**AK2 – Adenylate kinase 2, mitochondrial, Equus caballus**

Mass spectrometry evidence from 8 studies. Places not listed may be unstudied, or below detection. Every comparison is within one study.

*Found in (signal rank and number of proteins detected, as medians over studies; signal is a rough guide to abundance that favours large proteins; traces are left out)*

left ventricle; #170 of 3600 (2 studies, 150 to 200)
yolk sac fluid; #84 of 660 (1 study)
right ventricle; #240 of 4600 (1 study)
right atrium; #240 of 3900 (2 studies)
left atrium; #240 of 3100 (3 studies, 230 to 360)
common digital extensor tendon; #680 of 3800 (1 study)
superficial digital flexor tendon; #840 of 4600 (1 study)
endometrium; #570 of 2000 (1 study)
myofibroblasts; #770 of 3200 (1 study)
deep digital flexor tendon; #880 of 3900 (1 study)
articular cartilage; #2100 of 3000 (1 study)